# Sp8 protein (Sp8) in Mus musculus

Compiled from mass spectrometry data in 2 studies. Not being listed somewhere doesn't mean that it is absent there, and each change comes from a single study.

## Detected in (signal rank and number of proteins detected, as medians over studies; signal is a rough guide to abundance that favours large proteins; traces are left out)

- posterior presomitic mesoderm [rank 3400 of 7400 (1 study)]
- anterior presomitic mesoderm [rank 4500 of 7500 (1 study)]
- somites [rank 5200 of 7500 (1 study)]

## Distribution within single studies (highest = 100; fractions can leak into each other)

- fractions of neural stem cells: nucleus 100, whole 43, cytosol 19
- posterior presomitic mesoderm 100, anterior presomitic mesoderm 48, somites 30

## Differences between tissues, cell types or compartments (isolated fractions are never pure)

- mouse neural stem cells; nucleus vs whole cell input: 2.3× higher (n=4)
- mouse neural stem cells; nucleus vs cytosol: 4.1× higher (n=4)